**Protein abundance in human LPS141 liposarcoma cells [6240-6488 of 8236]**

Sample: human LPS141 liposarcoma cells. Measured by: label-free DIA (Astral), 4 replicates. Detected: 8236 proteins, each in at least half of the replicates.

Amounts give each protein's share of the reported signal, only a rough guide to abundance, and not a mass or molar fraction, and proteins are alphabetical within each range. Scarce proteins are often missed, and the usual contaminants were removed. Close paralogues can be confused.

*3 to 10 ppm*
  ABL1 (Tyrosine-protein kinase ABL1)
  ACOX3 (Peroxisomal acyl-coenzyme A oxidase 3)
  ACSL5 (Long-chain-fatty-acid--CoA ligase 5)
  AGAP1 (Arf-GAP with GTPase, ANK repeat and PH domain-containing protein 1)
  AGAP3 (Arf-GAP with GTPase, ANK repeat and PH domain-containing protein 3)
  AGFG2 (Arf-GAP domain and FG repeat-containing protein 2)
  AGO1 (Protein argonaute-1)
  AHR (Aryl hydrocarbon receptor)
  AKR1C2/AKR1C1 (Aldo-keto reductase family 1 member C2)
  ALAS1 (5-aminolevulinate synthase, non-specific, mitochondrial)
  ALG3 (Dol-P-Man:Man(5)GlcNAc(2)-PP-Dol alpha-1,3-mannosyltransferase)
  AMBRA1 (Activating molecule in BECN1-regulated autophagy protein 1)
  AMIGO2 (Amphoterin-induced protein 2)
  ANKRD10 (Ankyrin repeat domain-containing protein 10)
  ANKRD11 (Ankyrin repeat domain-containing protein 11)
  ANKS1A (Ankyrin repeat and SAM domain-containing protein 1A)
  AP4M1 (AP-4 complex subunit mu-1)
  AP5M1 (AP-5 complex subunit mu-1)
  ARF3 (ADP-ribosylation factor 3)
  ARHGAP45 (Rho GTPase-activating protein 45)
  ARNT (Aryl hydrocarbon receptor nuclear translocator)
  ARSF/ARSL/ARSD/… (Arylsulfatase F)
  ASB1 (Ankyrin repeat and SOCS box protein 1)
  ATAD5 (ATPase family AAA domain-containing protein 5)
  ATG13 (Autophagy-related protein 13)
  ATP13A3 (Polyamine-transporting ATPase 13A3)
  ATXN1L (Ataxin-1-like)
  B4GALT4 (Beta-1,4-galactosyltransferase 4)
  BAHD1 (Bromo adjacent homology domain-containing 1 protein)
  BCL7C (B-cell CLL/lymphoma 7 protein family member C)
  BIRC5 (Baculoviral IAP repeat-containing protein 5)
  BLOC1S3 (Biogenesis of lysosome-related organelles complex 1 subunit 3)
  BTN3A3/BTN3A1/BTN3A2 (Butyrophilin subfamily 3 member A3)
  C1orf50 (Uncharacterized protein C1orf50)
  C2CD2L (Phospholipid transfer protein C2CD2L)
  C6orf47 (Uncharacterized protein C6orf47)
  C9orf72 (Guanine nucleotide exchange factor C9orf72)
  CABIN1 (Calcineurin-binding protein cabin-1)
  CALCOCO1 (Calcium-binding and coiled-coil domain-containing protein 1)
  CAMK1D (Calcium/calmodulin-dependent protein kinase type 1D)
  CASP9 (Caspase-9)
  CCDC127 (Coiled-coil domain-containing protein 127)
  CCDC186 (Coiled-coil domain-containing protein 186)
  CDC7 (Cell division cycle 7-related protein kinase)
  CDT1 (DNA replication factor Cdt1)
  CEP290 (Centrosomal protein of 290 kDa)
  CHD7 (Chromodomain-helicase-DNA-binding protein 7)
  CHPF2 (Chondroitin sulfate glucuronyltransferase)
  CLCN5 (H(+)/Cl(-) exchange transporter 5)
  CLMP (CXADR-like membrane protein)
  CMIP (C-Maf-inducing protein)
  CMTM4 (CKLF-like MARVEL transmembrane domain-containing protein 4)
  CNOT6 (CCR4-NOT transcription complex subunit 6)
  COL13A1 (Collagen alpha-1(XIII) chain)
  COMMD8 (COMM domain-containing protein 8)
  COQ8B (Atypical kinase COQ8B, mitochondrial)
  CORO2A (Coronin-2A)
  CSNK1G1 (Casein kinase I isoform gamma-1)
  CTSC (Dipeptidyl peptidase 1)
  DAAM1 (Disheveled-associated activator of morphogenesis 1)
  DDX60 (Probable ATP-dependent RNA helicase DDX60)
  DHRS1 (Dehydrogenase/reductase SDR family member 1)
  DOLK (Dolichol kinase)
  DPYD (Dihydropyrimidine dehydrogenase [NADP(+)])
  DTX2 (Probable E3 ubiquitin-protein ligase DTX2)
  DVL3 (Segment polarity protein dishevelled homolog DVL-3)
  DYSF (Dysferlin)
  EDEM1 (ER degradation-enhancing alpha-mannosidase-like protein 1)
  ELF1 (ETS-related transcription factor Elf-1)
  ELF2 (ETS-related transcription factor Elf-2)
  EMB (Embigin)
  ENDOG (Endonuclease G, mitochondrial)
  ESCO2 (N-acetyltransferase ESCO2)
  ESPL1 (Separin)
  ESRRA (Steroid hormone receptor ERR1)
  EXOG (Nuclease EXOG, mitochondrial)
  EZH2 (Histone-lysine N-methyltransferase EZH2)
  FAM169A (Soluble lamin-associated protein of 75 kDa)
  FAM241B (Protein FAM241B)
  FBXO11 (F-box only protein 11)
  FLYWCH1 (FLYWCH-type zinc finger-containing protein 1)
  FOXC2 (Forkhead box protein C2)
  FRMD5 (FERM domain-containing protein 5)
  FUT11 (GDP-fucose protein O-fucosyltransferase 4)
  GALNT14 (Polypeptide N-acetylgalactosaminyltransferase 14)
  GLIPR1 (Glioma pathogenesis-related protein 1)
  GORAB (RAB6-interacting golgin)
  GPAM (Glycerol-3-phosphate acyltransferase 1, mitochondrial)
  GPC4 (Glypican-4)
  GPR108 (Protein GPR108)
  GRAMD1B (Protein Aster-B)
  HAPLN1 (Hyaluronan and proteoglycan link protein 1)
  HDHD3 (Haloacid dehalogenase-like hydrolase domain-containing protein 3)
  HERPUD1 (Homocysteine-responsive endoplasmic reticulum-resident ubiquitin-like domain member 1 protein)
  HLA-E (HLA class I histocompatibility antigen, alpha chain E)
  IBTK (Inhibitor of Bruton tyrosine kinase)
  IL17RA (Interleukin-17 receptor A)
  IQSEC1 (IQ motif and SEC7 domain-containing protein 1)
  KANSL2 (KAT8 regulatory NSL complex subunit 2)
  KBTBD4 (Kelch repeat and BTB domain-containing protein 4)
  KDM2B (Lysine-specific demethylase 2B)
  KIAA0319L (Dyslexia-associated protein KIAA0319-like protein)
  KLHL7 (Kelch-like protein 7)
  LDB1 (LIM domain-binding protein 1)
  LENG9 (Leukocyte receptor cluster member 9)
  LIMK2 (LIM domain kinase 2)
  LIN54 (Protein lin-54 homolog)
  LPIN1 (Phosphatidate phosphatase LPIN1)
  LRATD2 (Protein LRATD2)
  LZTS2 (Leucine zipper putative tumor suppressor 2)
  MAPK8IP3 (C-Jun-amino-terminal kinase-interacting protein 3)
  MAPKBP1 (Mitogen-activated protein kinase-binding protein 1)
  MCAT (Malonyl-CoA-acyl carrier protein transacylase, mitochondrial)
  MCOLN1 (Mucolipin-1)
  METTL15 (12S rRNA N(4)-cytidine methyltransferase METTL15)
  MEX3B (RNA-binding protein MEX3B)
  MFSD8 (Major facilitator superfamily domain-containing protein 8)
  MIEF1 (Mitochondrial dynamics protein MIEF1)
  MITD1 (MIT domain-containing protein 1)
  MLPH (Melanophilin)
  MNT (Max-binding protein MNT)
  MOSPD2 (Motile sperm domain-containing protein 2)
  MPP7 (MAGUK p55 subfamily member 7)
  MRM2 (rRNA methyltransferase 2, mitochondrial)
  MRS2 (Magnesium transporter MRS2 homolog, mitochondrial)
  MRTFA (Myocardin-related transcription factor A)
  MSANTD2 (Myb/SANT-like DNA-binding domain-containing protein 2)
  MTHFSD (Methenyltetrahydrofolate synthase domain-containing protein)
  MTIF3 (Translation initiation factor IF-3, mitochondrial)
  MTMR12 (Myotubularin-related protein 12)
  MUTYH (Adenine DNA glycosylase)
  MYBL2 (Myb-related protein B)
  MYO5B (Unconventional myosin-Vb)
  NAA16 (N-alpha-acetyltransferase 16, NatA auxiliary subunit)
  NAB2 (NGFI-A-binding protein 2)
  NAF1 (H/ACA ribonucleoprotein complex non-core subunit NAF1)
  NCOA2 (Nuclear receptor coactivator 2)
  NDFIP2 (NEDD4 family-interacting protein 2)
  NDUFAB1 (Acyl carrier protein, mitochondrial)
  NEK3 (Serine/threonine-protein kinase Nek3)
  NEK4 (Serine/threonine-protein kinase Nek4)
  NPRL3 (GATOR1 complex protein NPRL3)
  NR2F6 (Nuclear receptor subfamily 2 group F member 6)
  NRP1 (Neuropilin-1)
  NTM (Neurotrimin)
  OSBPL5 (Oxysterol-binding protein-related protein 5)
  P2RX4 (P2X purinoceptor 4)
  PAGR1 (PAXIP1-associated glutamate-rich protein 1)
  PDE1C (Dual specificity calcium/calmodulin-dependent 3',5'-cyclic nucleotide phosphodiesterase 1C)
  PDK3 ([Pyruvate dehydrogenase (acetyl-transferring)] kinase isozyme 3, mitochondrial)
  PHF21A (PHD finger protein 21A)
  PHYH (Phytanoyl-CoA dioxygenase, peroxisomal)
  PIAS3 (E3 SUMO-protein ligase PIAS3)
  PIAS4 (E3 SUMO-protein ligase PIAS4)
  PLA2G15 (Lysosomal phospholipase A and acyltransferase)
  PLEKHA1 (Pleckstrin homology domain-containing family A member 1)
  PNPLA2 (Patatin-like phospholipase domain-containing protein 2)
  POC1A (POC1 centriolar protein homolog A)
  POMGNT2 (Protein O-linked-mannose beta-1,4-N-acetylglucosaminyltransferase 2)
  PPP2CB (Serine/threonine-protein phosphatase 2A catalytic subunit beta isoform)
  PPP2R3A (Serine/threonine-protein phosphatase 2A regulatory subunit B'' subunit alpha)
  PRKG1 (cGMP-dependent protein kinase 1)
  PSD3 (PH and SEC7 domain-containing protein 3)
  PSEN1 (Presenilin-1)
  PSMG4 (Proteasome assembly chaperone 4)
  PTPRA (Receptor-type tyrosine-protein phosphatase alpha)
  PUSL1 (tRNA pseudouridine synthase-like 1)
  RABGAP1L (Rab GTPase-activating protein 1-like)
  RAD54B (DNA repair and recombination protein RAD54B)
  RAD54L2 (Helicase ARIP4)
  RAVER2 (Ribonucleoprotein PTB-binding 2)
  RBM15B (Putative RNA-binding protein 15B)
  RBM20 (RNA-binding protein 20)
  REEP1 (Receptor expression-enhancing protein 1)
  REXO1 (RNA exonuclease 1 homolog)
  RMND1 (Required for meiotic nuclear division protein 1 homolog)
  RSAD1 (Radical S-adenosyl methionine domain-containing protein 1, mitochondrial)
  RXRA (Retinoic acid receptor RXR-alpha)
  SAC3D1 (SAC3 domain-containing protein 1)
  SACS (Sacsin)
  SAMD4A (Protein Smaug homolog 1)
  SBNO2 (Protein strawberry notch homolog 2)
  SCARA3 (Scavenger receptor class A member 3)
  SELENON (Selenoprotein N)
  SEPTIN5 (Septin-5)
  SETD1A (Histone-lysine N-methyltransferase SETD1A)
  SETMAR (Histone-lysine N-methyltransferase SETMAR)
  SGTB (Small glutamine-rich tetratricopeptide repeat-containing protein beta)
  SHKBP1 (SH3KBP1-binding protein 1)
  SIK3 (Serine/threonine-protein kinase SIK3)
  SLC1A3 (Excitatory amino acid transporter 1)
  SLC23A2 (Solute carrier family 23 member 2)
  SLC25A21 (Mitochondrial 2-oxodicarboxylate carrier)
  SLC26A2 (Sulfate transporter)
  SLC2A3 (Solute carrier family 2, facilitated glucose transporter member 3)
  SLC30A6 (Zinc transporter 6)
  SLC37A4 (Glucose-6-phosphate exchanger SLC37A4)
  SLC38A7 (Sodium-coupled neutral amino acid transporter 7)
  SLC43A1 (Large neutral amino acids transporter small subunit 3)
  SMIM7 (Small integral membrane protein 7)
  SPG7 (Mitochondrial inner membrane m-AAA protease component paraplegin)
  SPICE1 (Spindle and centriole-associated protein 1)
  SSBP3 (Single-stranded DNA-binding protein 3)
  STAP2 (Signal-transducing adaptor protein 2)
  STX6 (Syntaxin-6)
  STXBP5 (Syntaxin-binding protein 5)
  SURF2 (Surfeit locus protein 2)
  TAF12 (Transcription initiation factor TFIID subunit 12)
  TAMM41 (Phosphatidate cytidylyltransferase, mitochondrial)
  TDRD3 (Tudor domain-containing protein 3)
  TDRD7 (Tudor domain-containing protein 7)
  TEP1 (Telomerase protein component 1)
  TMCO6 (Transmembrane and coiled-coil domain-containing protein 6)
  TNRC6B (Trinucleotide repeat-containing gene 6B protein)
  TNRC6C (Trinucleotide repeat-containing gene 6C protein)
  TOX (Thymocyte selection-associated high mobility group box protein TOX)
  TRIM68 (E3 ubiquitin-protein ligase TRIM68)
  TRPM7 (Transient receptor potential cation channel subfamily M member 7)
  TSHZ3 (Teashirt homolog 3)
  TTC39C (Tetratricopeptide repeat protein 39C)
  TTYH3 (Protein tweety homolog 3)
  UBE2C (Ubiquitin-conjugating enzyme E2 C)
  UBE2J2 (Ubiquitin-conjugating enzyme E2 J2)
  UBR3 (E3 ubiquitin-protein ligase UBR3)
  USP28 (Ubiquitin carboxyl-terminal hydrolase 28)
  UVRAG (UV radiation resistance-associated gene protein)
  VARS2 (Valine--tRNA ligase, mitochondrial)
  VEZT (Vezatin)
  VHL (von Hippel-Lindau disease tumor suppressor)
  VWA5A (von Willebrand factor A domain-containing protein 5A)
  WASHC2A (WASH complex subunit 2A)
  WDR17 (WD repeat-containing protein 17)
  WDR45 (WD repeat domain phosphoinositide-interacting protein 4)
  WDTC1 (WD and tetratricopeptide repeats protein 1)
  WRN (Bifunctional 3'-5' exonuclease/ATP-dependent helicase WRN)
  WWOX (WW domain-containing oxidoreductase)
  WWP1 (NEDD4-like E3 ubiquitin-protein ligase WWP1)
  YBX2 (Y-box-binding protein 2)
  ZBTB9 (Zinc finger and BTB domain-containing protein 9)
  ZCCHC10 (Zinc finger CCHC domain-containing protein 10)
  ZCCHC4 (rRNA N(6)-adenosine-methyltransferase ZCCHC4)
  ZFAND2B (AN1-type zinc finger protein 2B)
  ZFTRAF1 (Zinc finger TRAF-type-containing protein 1)
  ZFYVE27 (Protrudin)
  ZKSCAN8 (Zinc finger protein with KRAB and SCAN domains 8)
  ZNF318 (Zinc finger protein 318)
  ZNF451 (E3 SUMO-protein ligase ZNF451)
  ZNF507 (Zinc finger protein 507)
  ZNF668 (Zinc finger protein 668)